# BT_3236 DUF4987 domain-containing protein, Bacteroides thetaiotaomicron

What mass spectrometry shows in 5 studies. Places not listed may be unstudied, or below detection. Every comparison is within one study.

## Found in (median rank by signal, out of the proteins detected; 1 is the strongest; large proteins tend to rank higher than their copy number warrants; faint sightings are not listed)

- cultured cells  #900 of 2000 (3 studies, 490 to 1400)
- cultured cells (Bacteroides thetaiotaomicron with Agathobacter rectalis)  #1000 of 2000 (1 study)

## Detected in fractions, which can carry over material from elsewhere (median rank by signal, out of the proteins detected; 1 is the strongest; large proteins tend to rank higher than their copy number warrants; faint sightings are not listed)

- cultured cells, outer membrane vesicles  #110 of 760 (1 study)
- cultured cells, membranes  #320 of 3200 (1 study)

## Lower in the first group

- bamH deletion vs wild type — total membrane fraction of Bacteroides thetaiotaomicron VPI-5482 cultured anaerobically in rich medium — 1.7x (n=3)
- glucose-6-phosphate dehydrogenase (BT1221) deletion vs wild type — outer membrane vesicles from cultures of Bacteroides thetaiotaomicron VPI-5482 — 3.1x (n=5)
- BT1221 (G6PDH) deletion vs wild type — whole cells of Bacteroides thetaiotaomicron VPI-5482 — quantified only in wild type (n=6)
- rokA (glucokinase) deletion vs wild type — whole cells of Bacteroides thetaiotaomicron VPI-5482 — 1.5x (n=5)
- rokA deletion in ppGpp0 background vs ppGpp0 alone — whole cells of Bacteroides thetaiotaomicron VPI-5482 — 2x (n=6)